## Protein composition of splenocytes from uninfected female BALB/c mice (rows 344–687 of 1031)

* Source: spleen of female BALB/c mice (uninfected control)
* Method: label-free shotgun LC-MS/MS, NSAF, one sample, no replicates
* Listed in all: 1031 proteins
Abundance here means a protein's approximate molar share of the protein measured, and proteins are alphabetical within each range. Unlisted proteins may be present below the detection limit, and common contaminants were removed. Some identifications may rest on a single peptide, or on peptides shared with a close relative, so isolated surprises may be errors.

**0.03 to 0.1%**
* Abracl – Costars family protein ABRACL
* Acadl – Long-chain-specific acyl-CoA dehydrogenase, mitochondrial
* Acat1 – Acetyl-CoA acetyltransferase, mitochondrial
* Alb – Albumin
* Aldh9a1 – 4-trimethylaminobutyraldehyde dehydrogenase
* Aldoc – Fructose-bisphosphate aldolase C
* Alyref – THO complex subunit 4
* Anp32e – Acidic leucine-rich nuclear phosphoprotein 32 family member E
* Anxa3 – Annexin A3
* Aprt – Adenine phosphoribosyltransferase
* Arhgef1 – Rho guanine nucleotide exchange factor 1
* Atp5f1c – ATP synthase F(1) complex subunit gamma, mitochondrial
* Banf1 – Barrier-to-autointegration factor
* Bin2 – Bridging integrator 2
* Blvrb – Flavin reductase (NADPH)
* Canx – Calnexin
* Cct2 – T-complex protein 1 subunit beta
* Cct3 – T-complex protein 1 subunit gamma
* Cct4 – T-complex protein 1 subunit delta
* Cct6a – T-complex protein 1 subunit zeta
* Cct7 – Chaperonin subunit 7 (Eta), isoform CRA_a
* Cct8 – Chaperonin subunit 8 (Theta), isoform CRA_a
* Cd74 – H-2 class II histocompatibility antigen gamma chain
* Cd79a – B-cell antigen receptor complex-associated protein alpha chain
* Chchd3 – MICOS complex subunit Mic19
* Cltc – Clathrin heavy chain
* Cmpk1 – UMP-CMP kinase
* Cndp2 – Cytosolic non-specific dipeptidase
* Coro1b – Coronin-1B
* Cox5a – Cytochrome c oxidase subunit 5A, mitochondrial
* Cox5b – Cytochrome c oxidase subunit 5B, mitochondrial
* Cox7c – Cytochrome c oxidase subunit 7C, mitochondrial
* Crlf3 – Cytokine receptor-like factor 3
* Cs – Citrate synthase, mitochondrial
* Csk – Tyrosine-protein kinase CSK
* Csrp1 – Cysteine and glycine-rich protein 1
* Ctsb – Cathepsin B
* Ctsd – Cathepsin D
* Ctsg – Cathepsin G
* Cyb5a – Cytochrome b-5, isoform CRA_d
* Cybc1 – Cytochrome b-245 chaperone 1
* Dad1 – Dolichyl-diphosphooligosaccharide--protein glycosyltransferase subunit DAD1
* Dbi – Acyl-CoA-binding protein
* Dbnl – Drebrin-like protein
* Ddost – Dolichyl-diphosphooligosaccharide--protein glycosyltransferase 48 kDa subunit
* Ddx17 – DEAD (Asp-Glu-Ala-Asp) box polypeptide 17, isoform CRA_a
* Ddx21 – Nucleolar RNA helicase 2
* Dek – Protein DEK
* Dffa – DNA fragmentation factor subunit alpha
* Dhx9 – ATP-dependent RNA helicase A
* Dkc1 – H/ACA ribonucleoprotein complex subunit DKC1
* Dld – Dihydrolipoyl dehydrogenase, mitochondrial
* Dlst – Dihydrolipoyllysine-residue succinyltransferase component of 2-oxoglutarate dehydrogenase complex, mitochondrial
* Dnajc8 – DnaJ (Hsp40) homolog, subfamily C, member 8
* Dnajc9 – DnaJ homolog subfamily C member 9
* Dpp3 – Dipeptidyl peptidase 3
* Dpysl2 – Dihydropyrimidinase-related protein 2
* Dstn – Destrin
* Ear10 – Eosinophil-associated ribonuclease 10
* Ear2 – Eosinophil cationic protein 2
* Eef1b – Elongation factor 1-beta
* Eef1b2 – Elongation factor 1-beta
* Efhd2 – EF-hand domain-containing protein D2
* Eftud2 – 116 kDa U5 small nuclear ribonucleoprotein component
* Eif1 – Eukaryotic translation initiation factor 1
* Eif2s1 – Eukaryotic translation initiation factor 2 subunit 1
* Eif3g – Eukaryotic translation initiation factor 3 subunit G
* Eif4a2 – Eukaryotic initiation factor 4A-II
* Eif4a3 – Eukaryotic initiation factor 4A-III
* Eif6 – Eukaryotic translation initiation factor 6
* Elavl1 – ELAV-like protein 1
* Eno3 – Beta-enolase
* Erp29 – Endoplasmic reticulum resident protein 29
* Esd – S-formylglutathione hydrolase
* Etfa – Electron transfer flavoprotein subunit alpha, mitochondrial
* Evl – Ena/VASP-like protein
* Fabp5 – Fatty acid binding protein 5, epidermal
* Fau – Ubiquitin-like FUBI-ribosomal protein eS30 fusion protein
* Fermt3 – Fermitin family homolog 3
* Fh – Fumarate hydratase, mitochondrial
* Fkbp1a – Peptidyl-prolyl cis-trans isomerase FKBP1A
* Ftl1 – Ferritin light chain 1
* Fubp1 – Far upstream element-binding protein 1
* Fus – RNA-binding protein FUS
* G6pdx – Glucose-6-phosphate 1-dehydrogenase
* Gar1 – H/ACA ribonucleoprotein complex subunit 1
* Gdi1 – Rab GDP dissociation inhibitor alpha
* Gimap7 – GTPase, IMAP family member 7
* Gm10709
* Gm17541 – 60S ribosomal protein L18a
* Gm9755 – Elongation factor Tu
* Gmfb – Glia maturation factor beta
* Gnai3 – Guanine nucleotide-binding protein G(i) subunit alpha-3
* Gnb1 – Guanine nucleotide-binding protein G(I)/G(S)/G(T) subunit beta-1
* Gnb2 – Guanine nucleotide-binding protein G(I)/G(S)/G(T) subunit beta-2
* Got1 – Aspartate aminotransferase, cytoplasmic
* Gpsm3 – G-protein-signaling modulator 3
* Gpx4 – Phospholipid hydroperoxide glutathione peroxidase, mitochondrial
* Grap2 – GRB2-related adaptor protein 2
* Grb2 – Growth factor receptor-bound protein 2
* Gsn – Gelsolin
* Gsr – Glutathione reductase, mitochondrial
* H1-0 – Histone H1.0
* H2-Aa – H-2 class II histocompatibility antigen, A-D alpha chain
* H2-D1 – H-2 class I histocompatibility antigen, D-D alpha chain
* H2-L – H-2 class I histocompatibility antigen, L-D alpha chain
* Hadha – Trifunctional enzyme subunit alpha, mitochondrial
* Hadhb – Trifunctional enzyme subunit beta, mitochondrial
* Hdac1 – Histone deacetylase
* Hmgn1 – Non-histone chromosomal protein HMG-14
* Hnrnph2 – Heterogeneous nuclear ribonucleoprotein H2
* Hnrnpr – Heterogeneous nuclear ribonucleoprotein R
* Hnrnpul2 – Heterogeneous nuclear ribonucleoprotein U-like protein 2
* Hprt1 – Hypoxanthine-guanine phosphoribosyltransferase
* Hras – GTPase HRas
* Hsd17b10 – 17beta-hydroxysteroid dehydrogenase type 10/short chain L-3-hydroxyacyl-CoA dehydrogenase
* Hspa4 – Heat shock 70 kDa protein 4
* Hspa9 – Stress-70 protein, mitochondrial
* Idh2 – Isocitrate dehydrogenase [NADP], mitochondrial
* Idh3a – Isocitrate dehydrogenase [NAD] subunit alpha, mitochondrial
* Igkv1-88 – Protein Igkv1-88
* Impa1 – Inositol (Myo)-1(Or 4)-monophosphatase 1
* Iqgap1 – Ras GTPase-activating-like protein IQGAP1
* Itgb2 – Integrin beta-2
* Khsrp – Far upstream element-binding protein 2
* Lasp1 – LIM and SH3 domain protein 1
* Lmna – Prelamin-A/C
* Lmnb2 – Lamin-B2
* Lsm2 – G7b alternative form
* Lypla1 – Acyl-protein thioesterase 1
* M6pr – Cation-dependent mannose-6-phosphate receptor
* Magohb – Mago nashi protein
* Mapre1 – Microtubule-associated protein RP/EB family member 1
* Mecp2 – Methyl-CpG-binding protein 2
* mt-Atp8 – ATP synthase protein 8
* mt-Co2 – Cytochrome c oxidase subunit 2
* Ndufs3 – NADH dehydrogenase [ubiquinone] iron-sulfur protein 3, mitochondrial
* Ndufs4 – NADH dehydrogenase [ubiquinone] iron-sulfur protein 4, mitochondrial
* Ndufv2 – NADH dehydrogenase [ubiquinone] flavoprotein 2, mitochondrial
* Nherf1 – Na(+)/H(+) exchange regulatory cofactor NHE-RF1
* Nono – Non-POU domain-containing octamer-binding protein
* Npc2 – NPC intracellular cholesterol transporter 2
* Nras – GTPase NRas
* Nsfl1c – NSFL1 cofactor p47
* Nt5c – 5'(3')-deoxyribonucleotidase, cytosolic type
* Nutf2 – Nuclear transport factor 2
* Ostf1 – Osteoclast-stimulating factor 1
* Otub1 – Ubiquitin thioesterase OTUB1
* P04224 – H-2 class II histocompatibility antigen, E-K alpha chain
* Pabpc1 – Polyadenylate-binding protein 1
* Parp1 – Poly [ADP-ribose] polymerase
* Pcbp2 – Poly(rC)-binding protein 2
* Pcna – Proliferating cell nuclear antigen
* Pdcd4 – Programmed cell death protein 4
* Pdcd5 – Programmed cell death protein 5
* Pdha1 – Pyruvate dehydrogenase E1 component subunit alpha
* Pdhb – Pyruvate dehydrogenase E1 component subunit beta, mitochondrial
* Pdia4 – Protein disulfide-isomerase A4
* Pdia6 – Protein disulfide-isomerase A6
* Pf4 – Platelet factor 4
* Pgd – 6-phosphogluconate dehydrogenase, decarboxylating
* Pglyrp1 – Peptidoglycan-recognition protein
* Phgdh – D-3-phosphoglycerate dehydrogenase
* Pml – Protein PML
* Ppa1 – Inorganic pyrophosphatase
* Ppp1cb – Serine/threonine-protein phosphatase PP1-beta catalytic subunit
* Ppp2ca – Serine/threonine-protein phosphatase 2A catalytic subunit alpha isoform
* Ppp2r1a – Serine/threonine-protein phosphatase 2A 65 kDa regulatory subunit A alpha isoform
* Prmt1 – Protein arginine N-methyltransferase 1
* Prtn3 – Myeloblastin
* Psip1 – PC4 and SFRS1-interacting protein
* Psma1 – Proteasome subunit alpha type-1
* Psma2 – Proteasome subunit alpha type-2
* Psma4 – Proteasome subunit alpha type-4
* Psma5 – Proteasome subunit alpha type-5
* Psma6 – Proteasome subunit alpha type-6
* Psmb10 – Proteasome subunit beta type-10
* Psmb2 – Proteasome subunit beta type-2
* Psmb4 – Proteasome subunit beta type-4
* Psmb8 – Proteasome subunit beta type-8
* Psmb9 – Proteasome subunit beta type-9
* Ptbp3 – Polypyrimidine tract-binding protein 3
* Ptprc – Receptor-type tyrosine-protein phosphatase C
* Pycard – Apoptosis-associated speck-like protein containing a CARD
* Rab11b – Ras-related protein Rab-11B
* Rab2a – Ras-related protein Rab-2A
* Rab5c – Ras-related protein Rab-5C
* Raly – RNA-binding protein Raly
* Ranbp1 – Ran-specific GTPase-activating protein
* Rbbp4 – Histone-binding protein RBBP4
* Rbbp7 – Histone-binding protein RBBP7
* Rbm39 – RNA-binding protein 39
* Rbm8a – RNA-binding protein 8A
* Rbmx – RNA-binding motif protein, X chromosome
* Retnlg – Resistin-like gamma
* Rpl11 – 60S ribosomal protein L11
* Rpl14 – Large ribosomal subunit protein eL14
* Rpl32 – Large ribosomal subunit protein eL32
* Rpl36 – Large ribosomal subunit protein eL36
* Rpn1 – Dolichyl-diphosphooligosaccharide--protein glycosyltransferase subunit 1
* Rps6 – 40S ribosomal protein S6
* Ruvbl1 – RuvB-like helicase
* Ruvbl2 – RuvB-like helicase
* Sae1 – SUMO-activating enzyme subunit 1
* Sarnp – SAP domain-containing ribonucleoprotein
* Sars – Serine--tRNA ligase, cytoplasmic
* Sdha – Succinate dehydrogenase [ubiquinone] flavoprotein subunit, mitochondrial
* Sec22b – Vesicle-trafficking protein SEC22b
* Sept7 – Septin-7
* Septin1 – Septin-1
* Serbp1 – SERPINE1 mRNA-binding protein 1
* Sf3b3 – Splicing factor 3B subunit 3
* Sfpq – Splicing factor, proline- and glutamine-rich
* Sh3kbp1 – SH3 domain-containing kinase-binding protein 1
* Slc25a12 – Electrogenic aspartate/glutamate antiporter SLC25A12, mitochondrial
* Slc25a3 – Solute carrier family 25 member 3
* Snrnp70 – U1 small nuclear ribonucleoprotein 70 kDa
* Snrpa1 – U2 small nuclear ribonucleoprotein A'
* Snrpb2 – U2 small nuclear ribonucleoprotein B''
* Snrpf – Small nuclear ribonucleoprotein F
* Snrpn – Small nuclear ribonucleoprotein-associated protein N
* Sod2 – Superoxide dismutase
* Sp100 – Nuclear autoantigen Sp-100
* Spcs2 – Signal peptidase complex subunit 2
* Sptan1 – Spectrin alpha chain, non-erythrocytic 1
* Srsf5 – MCG7614, isoform CRA_c
* Srsf6 – Serine/arginine-rich splicing factor 6
* Srsf7 – Serine/arginine-rich splicing factor 7
* Ssb – Lupus La protein homolog
* Ssr4 – Signal sequence receptor, delta
* St13 – Hsc70-interacting protein
* Stat1 – Signal transducer and activator of transcription
* Stip1 – Stress-induced-phosphoprotein 1
* Taldo1 – Transaldolase
* Tcea1 – Transcription elongation factor A protein 1
* Tcp1 – T-complex protein 1 subunit alpha
* Timm13 – Mitochondrial import inner membrane translocase subunit Tim13
* Timm8a1 – Mitochondrial import inner membrane translocase subunit Tim8 A
* Tln1 – Talin-1
* Tmod3 – Tropomodulin-3
* Tra2b – Transformer-2 protein homolog beta
* Trim28 – Transcription intermediary factor 1-beta
* Trnt1 – CCA tRNA nucleotidyltransferase 1, mitochondrial
* Tsn – Translin
* Tubb1 – Tubulin beta-1 chain
* Txndc17 – Thioredoxin domain-containing protein 17
* Uchl3 – Ubiquitin carboxyl-terminal hydrolase isozyme L3
* Uqcrb – Cytochrome b-c1 complex subunit 7
* Uqcrc1 – Cytochrome b-c1 complex subunit 1, mitochondrial
* Uqcrfs1 – Cytochrome b-c1 complex subunit Rieske, mitochondrial
* Uqcrh – Cytochrome b-c1 complex subunit 6, mitochondrial
* Vasp – Vasodilator-stimulated phosphoprotein
* Vdac1 – Non-selective voltage-gated ion channel VDAC1
* Ybx1 – Nuclease-sensitive element-binding protein 1

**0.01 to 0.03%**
* Actl6a – Actin-like 6A, isoform CRA_a
* Actr1a – Alpha-centractin
* Alad – Delta-aminolevulinic acid dehydratase
* Anxa11 – Annexin A11
* Ass1 – Argininosuccinate synthase
* Atp1a1 – Sodium/potassium-transporting ATPase subunit alpha-1
* Bub3 – Mitotic checkpoint protein BUB3
* Cbfb – Core-binding factor subunit beta
* Cct5 – T-complex protein 1 subunit epsilon
* Ckb – Creatine kinase B-type
* Cnn2 – Calponin-2
* Coro7 – Coronin-7
* Creg1 – Protein CREG1
* Crkl – Crk-like protein
* Ctsc – Cathepsin C, isoform CRA_b
* Cyc1 – Cytochrome c1, heme protein, mitochondrial
* Dars1 – Aspartate--tRNA ligase, cytoplasmic
* Ddx3x – ATP-dependent RNA helicase DDX3X
* Dhx15 – DEAH (Asp-Glu-Ala-His) box polypeptide 15, isoform CRA_a
* Echs1 – Enoyl-CoA hydratase, mitochondrial
* Eif3b – Eukaryotic translation initiation factor 3 subunit B
* Eif3c – Eukaryotic translation initiation factor 3 subunit C
* Eif3f – Eukaryotic translation initiation factor 3 subunit F
* Eif4h – Eukaryotic translation initiation factor 4H
* Eif5 – Eukaryotic translation initiation factor 5
* Erp44 – Endoplasmic reticulum resident protein 44
* Esyt1 – Extended synaptotagmin-1
* Fgg – Fibrinogen gamma chain
* Fkbp3 – Peptidyl-prolyl cis-trans isomerase
* Fkbp4 – Peptidyl-prolyl cis-trans isomerase FKBP4
* Ganab – Neutral alpha-glucosidase AB
* Glod4 – Glyoxalase domain-containing protein 4
* Gm17190 – Protein Gm17190
* Hp – Haptoglobin
* Idh1 – Isocitrate dehydrogenase [NADP] cytoplasmic
* Ifi47 – GTP-binding protein
* Il16 – Pro-interleukin-16
* Jpt1 – Jupiter microtubule associated homolog 1
* Kpnb1 – Importin subunit beta-1
* Ldhb – L-lactate dehydrogenase B chain
* Lgals3 – Galectin-3
* Lrrc59 – Leucine-rich repeat-containing protein 59
* Lsm3 – U6 snRNA-associated Sm-like protein LSm3
* Me2 – NAD-dependent malic enzyme, mitochondrial
* Mndal – Myeloid cell nuclear differentiation antigen-like protein
* Mtch2 – Mitochondrial carrier homolog 2
* Nans – N-acetylneuraminate-9-phosphate synthase
* Nap1l1 – Nucleosome assembly protein 1-like 1
* Nap1l4 – Nap1l4 protein
* Napa – Alpha-soluble NSF attachment protein
* Ndufa2 – NADH dehydrogenase [ubiquinone] 1 alpha subcomplex subunit 2
* Ndufa8 – NADH dehydrogenase [ubiquinone] 1 alpha subcomplex subunit 8
* Ndufv1 – NADH dehydrogenase [ubiquinone] flavoprotein 1, mitochondrial
* Nop58 – Nucleolar protein 58
* P01881 – Ig delta chain C region secreted form
* Pafah1b2 – Platelet-activating factor acetylhydrolase IB subunit alpha2
* Pgam2 – Phosphoglycerate mutase 2
* Plek – Pleckstrin
* Ppp2r1b – Serine/threonine-protein phosphatase 2A 65 kDa regulatory subunit A beta isoform
* Prkar1a – cAMP-dependent protein kinase type I-alpha regulatory subunit
* Prpf19 – Pre-mRNA-processing factor 19
* Psmd11 – 26S proteasome non-ATPase regulatory subunit 11
* Psmd3 – 26S proteasome non-ATPase regulatory subunit 3
* Pyhin1 – Pyrin and HIN domain-containing protein 1
* Rab5b – RAB5B, member RAS oncogene family
* Rab8a – RAB8A, member RAS oncogene family, isoform CRA_a
* Rcc1 – Regulator of chromosome condensation
* Rgs10 – Regulator of G-protein signalling 10
* Rpn2 – Dolichyl-diphosphooligosaccharide--protein glycosyltransferase subunit 2
* Rsl1d1 – Ribosomal L1 domain-containing protein 1
* Sec11a – Signal peptidase complex catalytic subunit SEC11
* Septin6 – Septin-6
* Septin9 – Septin-9
* Shmt2 – Serine hydroxymethyltransferase, mitochondrial
* Skp1 – S-phase kinase-associated protein 1
* Snrnp40 – U5 small nuclear ribonucleoprotein 40 kDa protein
* Snrpc – U1 small nuclear ribonucleoprotein C
* Snx2 – Sorting nexin-2
* Sp110 – Sp110 nuclear body protein
* Srsf10 – Serine/arginine-rich splicing factor 10
* Suclg1 – Succinate--CoA ligase [ADP/GDP-forming] subunit alpha, mitochondrial
* Sun2 – SUN domain-containing protein 2
* Syncrip – Heterogeneous nuclear ribonucleoprotein Q
* Tcof1 – Treacle protein
* Top2b – DNA topoisomerase 2-beta
* Txndc5 – Thioredoxin domain-containing protein 5
* Uba2 – SUMO-activating enzyme subunit 2
* Ube2d3 – Ubiquitin-conjugating enzyme E2 D3
* Ube2k – Ubiquitin-conjugating enzyme E2 K
* Vapa – Vesicle-associated membrane protein-associated protein A